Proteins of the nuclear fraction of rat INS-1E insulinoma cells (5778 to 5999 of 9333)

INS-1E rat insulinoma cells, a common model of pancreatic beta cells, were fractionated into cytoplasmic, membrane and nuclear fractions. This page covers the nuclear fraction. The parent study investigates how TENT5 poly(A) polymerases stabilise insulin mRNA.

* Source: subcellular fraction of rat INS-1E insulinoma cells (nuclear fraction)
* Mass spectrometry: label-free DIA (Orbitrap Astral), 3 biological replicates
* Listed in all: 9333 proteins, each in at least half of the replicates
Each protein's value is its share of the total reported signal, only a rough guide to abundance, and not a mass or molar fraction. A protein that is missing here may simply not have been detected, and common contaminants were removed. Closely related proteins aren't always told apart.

rank	gene	accession	protein	amount (ppm)	seen in
5778	Mif4gd	Q6AXU7	MIF4G domain-containing protein	4	3/3
5779	Ehd4	Q8R3Z7	EH-domain containing 4	4	3/3
5780	Cep57	B4F7A7	Centrosomal protein of 57 kDa	4	3/3
5781	Rtn1	A0A8I6GGJ4	Reticulon	4	3/3
5782	Pak1	P35465	Serine/threonine-protein kinase PAK 1	4	3/3
5783	Tada3	Q4V8F5	Transcriptional adapter 3	4	3/3
5784	Chst1	Q5RJQ0	Carbohydrate sulfotransferase 1	4	3/3
5785	Akr1e2	Q5U1Y4	1,5-anhydro-D-fructose reductase	4	3/3
5786	Tmem185b	A0A8I6A9A9	Transmembrane protein 185B	4	3/3
5787	Znf414	Q5PPH4	Zinc finger protein 414	4	3/3
5788	Syne4	Q5M844	Nesprin-4	4	3/3
5789	Gipc1	A0A8I6ABP2	GIPC PDZ domain containing family, member 1	4	3/3
5790	Mier1	A0A8I5ZSL3	Mesoderm induction early response protein 1	4	3/3
5791	Cenpi	Q63517	Centromere protein I	4	3/3
5792	Armh3	A0A0G2K771	Armadillo-like helical domain containing 3	4	3/3
5793	Arrb2	P29067	Beta-arrestin-2	4	3/3
5794	Usp33	F1LPJ7	Ubiquitin carboxyl-terminal hydrolase	4	3/3
5795	Zmiz1	A0A8I5ZU59	Zinc finger, MIZ-type containing 1	4	3/3
5796	Crabp1	P62966	Cellular retinoic acid-binding protein 1	4	3/3
5797	Vps13b	A0A8I5Y7Q0	Vacuolar protein sorting 13 homolog B	4	3/3
5798	Gabarapl2	P60522	Gamma-aminobutyric acid receptor-associated protein-like 2	4	3/3
5799	Cul9	A0A0G2K652	Cullin-9	4	3/3
5800	Ppp1r21	F1LYZ8	Protein phosphatase 1 regulatory subunit 21	4	3/3
5801	Zfp113	A0A8I6GH34	Zinc finger protein 3	4	3/3
5802	Znhit6	B1WC05	Box C/D snoRNA protein 1	4	3/3
5803	Blnk	Q4KM52	B-cell linker protein	4	3/3
5804	Ppm1h	Q5M821	Protein phosphatase 1H	4	3/3
5805	Med15	A0A8I5ZVE0	Mediator of RNA polymerase II transcription subunit 15	4	3/3
5806	A0ABK0LKL6	A0ABK0LKL6	Ligand-dependent nuclear receptor corepressor-like protein	4	3/3
5807	Cox14	Q5XFV8	Cytochrome c oxidase assembly protein COX14	4	3/3
5808	Lrrc1	G3V6R4	Leucine-rich repeat-containing protein 1	4	3/3
5809	Ube2o	A0A8I6A0W6	(E3-independent) E2 ubiquitin-conjugating enzyme	4	3/3
5810	Eloa	Q63187	Elongin-A	4	3/3
5811	AABR07072108.1	A0ABK0LKU7	Zinc finger CCHC-type containing 10	3.9	3/3
5812	Mif	P30904	Macrophage migration inhibitory factor	3.9	3/3
5813	Snx25	A0A8I6ABR0	Sorting nexin 25	3.9	3/3
5814	Deptor	A0A8I6AIZ7	DEP domain containing MTOR-interacting protein	3.9	3/3
5815	Nepn	D3ZHG5	Nephrocan	3.9	2/3
5816	Opa3	A0A8I6AQB7	Outer mitochondrial membrane lipid metabolism regulator OPA3	3.9	3/3
5817	Slc35d3	D4A5L7	Solute carrier family 35, member D3	3.9	3/3
5818	Plxnb1	D3ZDX5	Plexin-B1	3.9	3/3
5819	Prune2	Q5BJR4	Protein prune homolog 2	3.9	3/3
5820	Atxn7	A0ABK0L3K8	Ataxin 7	3.9	3/3
5821	Wdr81	D4A929	WD repeat-containing protein 81	3.9	3/3
5822	Commd5	Q9ERR2	COMM domain-containing protein 5	3.9	3/3
5823	Cnksr3	Q5SGD7	Connector enhancer of kinase suppressor of ras 3	3.9	3/3
5824	Chm	A0A8I6AA83	Rab proteins geranylgeranyltransferase component A	3.9	3/3
5825	Nob1	Q6VEU1	RNA-binding protein NOB1	3.9	3/3
5826	Ppid	A0A8I6GKS0	Peptidyl-prolyl cis-trans isomerase D	3.9	3/3
5827	Rufy1	F1LR42	RUN and FYVE domain-containing protein 1	3.9	3/3
5828	Ube2k	A0ABK0LL19	Ubiquitin-conjugating enzyme E2 K	3.9	3/3
5829	Atg2b	F1MAF8	Autophagy related 2B	3.9	3/3
5830	Exoc3	A0A8L2QA79	Aryl-hydrocarbon receptor repressor	3.9	3/3
5831	Kank1	A0A8I6AL84	KN motif and ankyrin repeat domains 1	3.9	3/3
5832	Slc25a26	A0A8I6AAR8	Mitochondrial S-adenosylmethionine carrier protein	3.9	3/3
5833	Mon2	D3ZCG3	Protein MON2 homolog	3.9	3/3
5834	Dgkz	A0A8I6A444	Diacylglycerol kinase	3.9	3/3
5835	Dbr1	A6I2E0	Lariat debranching enzyme	3.9	3/3
5836	Apex2	A0ABK0M0J1	DNA-(apurinic or apyrimidinic site) endonuclease	3.9	3/3
5837	Gapvd1	D4A022	GTPase activating protein and VPS9 domains 1	3.9	3/3
5838	Ncbp2as2	A0A8I5ZKK5	NCBP2 antisense 2 (head to head)	3.9	3/3
5839	Lims1	A0A8I5ZKY9	LIM and senescent cell antigen-like-containing domain protein	3.9	3/3
5840	Pycr1	A0A8I6AII4	Pyrroline-5-carboxylate reductase	3.9	3/3
5841	Trappc12	D3ZE49	Trafficking protein particle complex subunit 12	3.9	3/3
5842	Tmem263	A0A8I6AQR3	Transmembrane protein 263	3.9	3/3
5843	Chtf8	P0C6T1	Chromosome transmission fidelity protein 8 homolog	3.9	3/3
5844	Ap4b1	A0A8I6A896	AP complex subunit beta	3.9	3/3
5845	Smarcal1	B4F769	SWI/SNF-related matrix-associated actin-dependent regulator of chromatin subfamily A-like protein 1	3.9	3/3
5846	Ccdc85c	A0A8I5YBH3	Coiled-coil domain containing 85C	3.9	3/3
5847	Lypla1	P70470	Acyl-protein thioesterase 1	3.9	3/3
5848	Tbc1d9b	A0A8I6AWL8	TBC1 domain family member 9B	3.9	3/3
5849	Atp9b	D4ABB8	Probable phospholipid-transporting ATPase IIB	3.9	3/3
5850	Fbn2	F1M5Q4	Fibrillin-2	3.9	3/3
5851	Atg16l2	D4A9M7	Protein Atg16l2	3.9	3/3
5852	Nrbp1	A0A8I6GDA0	Nuclear receptor-binding protein	3.9	3/3
5853	Iah1	Q711G3	Isoamyl acetate-hydrolyzing esterase 1 homolog	3.9	3/3
5854	Zbtb3	B1H220	Zinc finger and BTB domain containing 3	3.9	3/3
5855	Lamb3	F1LPI5	Laminin subunit beta 3	3.9	3/3
5856	Msra	Q923M1	Mitochondrial peptide methionine sulfoxide reductase	3.9	3/3
5857	Cep85	A0A0G2JUV7	Centrosomal protein 85	3.9	3/3
5858	Capn7	Q499T5	Calpain-7	3.9	2/3
5859	Zswim8	A0A8I6B124	Zinc finger, SWIM-type containing 8	3.9	3/3
5860	Alms1	A0A8I6G4M9	ALMS1, centrosome and basal body associated protein	3.9	3/3
5861	Pmf1	D3ZEH8	Polyamine-modulated factor 1	3.9	3/3
5862	Gsdme	F1MAG0	Gasdermin E	3.9	3/3
5863	Pip5k1c	A0A8I6ARF9	Phosphatidylinositol-4-phosphate 5-kinase type 1 gamma	3.9	3/3
5864	Tyw1	A0ABZ3NNP0	tRNA 4-demethylwyosine synthase (AdoMet-dependent)	3.9	3/3
5865	Exoc7	O54922	Exocyst complex component 7	3.9	3/3
5866	Zbed5	D3ZTR5	Zinc finger BED-type containing 5	3.8	3/3
5867	Blvrb	A0A8I5ZUN1	Flavin reductase (NADPH)	3.8	3/3
5868	Rint1	A0A8I5ZVY6	RAD50-interacting protein 1	3.8	3/3
5869	Irf2	A0ABK0LZR7	Interferon regulatory factor 2	3.8	3/3
5870	Scarb1	P97943	Scavenger receptor class B member 1	3.8	3/3
5871	Polr3a	E9PTB6	DNA-directed RNA polymerase subunit	3.8	3/3
5872	Jrkl	A0ABK0M6V7	JRK-like	3.8	3/3
5873	Mroh1	A0A8I5Y774	Maestro heat-like repeat family member 1	3.8	3/3
5874	Kcnb1	P15387	Potassium voltage-gated channel subfamily B member 1	3.8	3/3
5875	Slc29a2	O54699	Equilibrative nucleoside transporter 2	3.8	3/3
5876	Tars3	A0A8I6AAW1	threonine--tRNA ligase	3.8	3/3
5877	Ankzf1	A0A8L2QKJ1	tRNA endonuclease ANKZF1	3.8	3/3
5878	Sppl2a	A0A0G2JYA3	Signal peptide peptidase-like 2A	3.8	3/3
5879	Eif2b3	P70541	Translation initiation factor eIF2B subunit gamma	3.8	3/3
5880	Snx12	D4A719	Sorting nexin 12	3.8	3/3
5881	Pxylp1	Q66H78	2-phosphoxylose phosphatase 1	3.8	3/3
5882	Atp11c	A0A8I5ZV31	Phospholipid-transporting ATPase	3.8	3/3
5883	Setdb1	A0A0G2K5A7	SET domain bifurcated histone lysine methyltransferase 1	3.8	3/3
5884	Atp13a3	A0A8I6ADK9	Polyamine-transporting ATPase 13A3	3.8	3/3
5885	Bcs1l	A6JVV4	Mitochondrial chaperone BCS1	3.8	3/3
5886	Aspscr1	A0A8I5ZMJ8	ASPSCR1 tether for SLC2A4, UBX domain containing	3.8	3/3
5887	Rabl6	D3ZKQ4	RAB, member RAS oncogene family-like 6	3.8	3/3
5888	Pisd	D3ZAW2	Phosphatidylserine decarboxylase proenzyme, mitochondrial	3.8	3/3
5889	Nprl3	A0A8I6AV56	GATOR complex protein NPRL3	3.8	3/3
5890	Myrip	Q7TNY7	Rab effector MyRIP	3.8	3/3
5891	Pex5l	A0ABK0KZ03	Peroxisomal biogenesis factor 5-like	3.8	3/3
5892	Mcee	A0A8I6AMQ5	Methylmalonyl CoA epimerase	3.8	3/3
5893	Dnajc2	Q7TQ20	DnaJ homolog subfamily C member 2	3.8	3/3
5894	Fancl	A0A8I5ZUP0	FA complementation group L	3.8	3/3
5895	Rexo1	D3ZCX6	RNA exonuclease 1 homolog	3.8	3/3
5896	Furin	P23377	Furin	3.8	3/3
5897	Zscan25	D4A6L5	Zinc finger and SCAN domain containing 25	3.8	3/3
5898	Hoxb13	D3ZWL5	Homeo box B13	3.8	3/3
5899	Ankfy1	A0A8I5Y6Q8	Ankyrin repeat and FYVE domain containing 1	3.8	3/3
5900	Pars2	Q5M7W7	Probable proline--tRNA ligase, mitochondrial	3.8	3/3
5901	Mtmr10	A0A8I6APL0	Myotubularin related protein 10	3.8	3/3
5902	Krtcap3	Q497B3	Keratinocyte-associated protein 3	3.8	3/3
5903	Dennd5a	G3V7Q0	DENN domain-containing protein 5A	3.8	3/3
5904	Shtn1	A0MZ67	Shootin-1	3.8	3/3
5905	Ppip5k2	A0A096MKF1	Inositol hexakisphosphate and diphosphoinositol-pentakisphosphate kinase	3.8	3/3
5906	Ube2t	G3V6M7	Ubiquitin-conjugating enzyme E2 T	3.8	3/3
5907	Taf5l1	A0ABK0M2M1	TATA-box binding protein associated factor 5 like 1	3.8	3/3
5908	LOC134482856	A0ABK0L8K6	U2AF homology motif kinase 1l1	3.8	3/3
5909	Zfp347	F1LNZ3	Zinc finger protein 347	3.8	3/3
5910	Aph1a	A0ABK0KYA7	Gamma-secretase subunit APH-1	3.8	3/3
5911	Oxr1	A0A8I6AHK4	Oxidation resistance protein 1	3.8	3/3
5912	Spc24	D4A1C5	Kinetochore protein Spc24	3.8	3/3
5913	Ap4m1	Q2PWT8	AP-4 complex subunit mu-1	3.8	3/3
5914	Birc5	Q9JHY7	Baculoviral IAP repeat-containing protein 5	3.8	3/3
5915	Ston2	D4AB66	Stonin-2	3.8	3/3
5916	Vps26c	A0A8I6A9V7	Vacuolar protein sorting-associated protein 26C	3.8	3/3
5917	Itpkb	P42335	Inositol-trisphosphate 3-kinase B	3.8	3/3
5918	Cnpy4	A0ABK0LJU8	Canopy FGF signaling regulator 4	3.8	3/3
5919	Crebbp	F1M9G7	histone acetyltransferase	3.7	3/3
5920	Ddi2	A0A8I5Y0Y2	DNA damage inducible 1 homolog 2	3.7	3/3
5921	Ugp2	Q4V8I9	UTP--glucose-1-phosphate uridylyltransferase	3.7	3/3
5922	Zfp68	D3ZIP9	Zinc finger protein 68	3.7	3/3
5923	Slc37a1	Q66H72	Solute carrier family 37 (Glycerol-3-phosphate transporter), member 1	3.7	3/3
5924	Nek1	D3ZB99	non-specific serine/threonine protein kinase	3.7	3/3
5925	Stard3nl	A0A0G2JT75	STARD3 N-terminal like	3.7	3/3
5926	Eml1	Q4V8C3	Echinoderm microtubule-associated protein-like 1	3.7	3/3
5927	Dhfr	Q920D2	Dihydrofolate reductase	3.7	3/3
5928	Polrmt	A0A8I5Y8F7	DNA-directed RNA polymerase	3.7	3/3
5929	Bzw1	Q6P7P5	eIF5-mimic protein 2	3.7	3/3
5930	Gatd1	M0R4Z8	Glutamine amidotransferase-like class 1 domain-containing protein 1	3.7	3/3
5931	Rbbp8	A0A8I5ZSG9	DNA endonuclease RBBP8	3.7	3/3
5932	Afg3l1	A0A8I6GMC1	AFG3 (ATPase family gene 3)-like 1	3.7	3/3
5933	Rundc1	A0A8I6AEI2	RUN domain containing 1	3.7	3/3
5934	Cndp2	Q6Q0N1	Cytosolic non-specific dipeptidase	3.7	3/3
5935	Tmem59	A0A8I6GKI3	Transmembrane protein 59	3.7	3/3
5936	Plk5	D3ZY07	Polo-like kinase 5	3.7	3/3
5937	Pdpk1	O55173	3-phosphoinositide-dependent protein kinase 1	3.7	3/3
5938	Vsnl1	P62762	Visinin-like protein 1	3.7	3/3
5939	Clns1a	Q6P9X1	Methylosome subunit pICln	3.7	3/3
5940	Atf2	Q00969	Cyclic AMP-dependent transcription factor ATF-2	3.7	3/3
5941	Mindy1	Q5BJQ2	Ubiquitin carboxyl-terminal hydrolase MINDY-1	3.7	3/3
5942	Arl6ip1	Q7TMZ5	ADP-ribosylation factor like GTPase 6 interacting protein 1	3.7	3/3
5943	Map2k4	A0A8I5ZS39	mitogen-activated protein kinase kinase	3.7	3/3
5944	Ccdc6	D4AEK9	Coiled-coil domain containing 6	3.7	3/3
5945	Pcbd1	P61459	Pterin-4-alpha-carbinolamine dehydratase	3.7	3/3
5946	Zfp719	F1MAM5	Zinc finger protein 719	3.7	3/3
5947	Ophn1	P0CAX5	Oligophrenin-1	3.7	3/3
5948	Fam171a2	D3ZT47	Family with sequence similarity 171, member A2	3.7	3/3
5949	Avl9	A0A8I5ZNY0	AVL9 cell migration associated	3.7	3/3
5950	Emc6	A0ABK0LF02	ER membrane protein complex subunit 6	3.7	3/3
5951	Cdk5rap1	Q9JLH6	Mitochondrial tRNA methylthiotransferase CDK5RAP1	3.7	3/3
5952	Glod4	Q5I0D1	Glyoxalase domain-containing protein 4	3.7	3/3
5953	Lrp12	A0A8I5ZU40	Low-density lipoprotein receptor-related protein 12	3.7	3/3
5954	Dolk	D3ZLM6	dolichol kinase	3.7	3/3
5955	Rtn4rl2	Q80WD1	Reticulon-4 receptor-like 2	3.7	3/3
5956	Ten1	A0ABK0LG84	TEN1 subunit of CST complex	3.7	3/3
5957	Polr1g	D4ADE7	DNA-directed RNA polymerase I subunit RPA34	3.7	3/3
5958	Cd99	A0ABK0LWT7	CD99 molecule (Xg blood group)	3.7	3/3
5959	Lrrc49	F7FG58	Leucine-rich repeat-containing protein 49	3.7	3/3
5960	Parg	Q9QYM2	Poly(ADP-ribose) glycohydrolase	3.7	3/3
5961	Snx8	A0ABK0M0V2	Sorting nexin 8	3.7	3/3
5962	Nudcd3	A0A8I6A4I4	NudC domain containing 3	3.7	3/3
5963	G6pdx	P05370	Glucose-6-phosphate 1-dehydrogenase	3.7	3/3
5964	Zfyve1	D4A3T4	Zinc finger FYVE domain-containing protein 1	3.7	3/3
5965	Palld	A0A8I6A9U3	Palladin	3.7	3/3
5966	Large2	Q6P7A1	Xylosyl- and glucuronyltransferase LARGE2	3.7	3/3
5967	Zfp451	G3V7N7	Zinc finger protein 451	3.6	3/3
5968	Mcfd2	Q8K5B3	Multiple coagulation factor deficiency protein 2 homolog	3.6	3/3
5969	Mcmbp	B1H268	Mini-chromosome maintenance complex-binding protein	3.6	3/3
5970	Ltv1	Q68FR7	Protein LTV1 homolog	3.6	3/3
5971	Dennd2b	A0A8I6AKA1	DENN domain containing 2B	3.6	3/3
5972	Snx30	A0ABK0LGZ3	Sorting nexin-30	3.6	3/3
5973	Gramd1c	D4A135	GRAM domain containing 1C	3.6	3/3
5974	Serpini1	Q9JLD2	Neuroserpin	3.6	3/3
5975	Itpa	D3ZW55	Inosine triphosphate pyrophosphatase	3.6	3/3
5976	Bloc1s2	Q32WR5	Biogenesis of lysosome-related organelles complex-1 subunit 2	3.6	3/3
5977	Cog1	A0A8I6AFV4	Conserved oligomeric Golgi complex subunit 1	3.6	3/3
5978	Capns1	Q64537	Calpain small subunit 1	3.6	3/3
5979	Pik3c3	O88763	Phosphatidylinositol 3-kinase catalytic subunit type 3	3.6	3/3
5980	Ric1	A0ABK0L4L7	Protein RIC1 homolog	3.6	3/3
5981	Inpp5f	D3ZKG7	Inositol polyphosphate-5-phosphatase F	3.6	3/3
5982	Ubr2	A0A8I5YBG5	E3 ubiquitin-protein ligase	3.6	3/3
5983	Zzef1	D3ZG78	Zinc finger ZZ-type and EF-hand domain containing 1	3.6	3/3
5984	Kdf1	Q6AY88	Keratinocyte differentiation factor 1	3.6	3/3
5985	Lypla2	Q9QYL8	Acyl-protein thioesterase 2	3.6	3/3
5986	Tmem107	A0ABK0L6D5	Transmembrane protein 107	3.6	3/3
5987	Mat2b	Q5U2R0	Methionine adenosyltransferase 2 subunit beta	3.6	3/3
5988	Eif2b1	Q64270	Translation initiation factor eIF2B subunit alpha	3.6	3/3
5989	Flad1	D4A4P4	Bifunctional FAD diphosphatase/FAD synthase	3.6	3/3
5990	Mtmr6	A0A0G2JXT6	Phosphatidylinositol-3,5-bisphosphate 3-phosphatase MTMR6	3.6	3/3
5991	Maea	Q5RKJ1	E3 ubiquitin-protein transferase MAEA	3.6	3/3
5992	Uckl1	A0A8I6AMB1	Uridine-cytidine kinase	3.6	3/3
5993	Nsg2	Q3KR51	Neuronal vesicle trafficking-associated protein 2	3.6	3/3
5994	Kdsr	A0A8I6AMK1	3-dehydrosphinganine reductase	3.6	3/3
5995	Ntpcr	A0A8I6A3A7	Nucleoside-triphosphatase, cancer-related	3.6	3/3
5996	Tmem255a	Q7TMP6	Transmembrane protein 255A	3.6	3/3
5997	Mlycd	Q920F5	Malonyl-CoA decarboxylase, mitochondrial	3.6	3/3
5998	Ccdc51	A0A8I6A8L1	Coiled-coil domain containing 51	3.6	3/3
5999	Hmox1	P06762	Heme oxygenase 1	3.6	3/3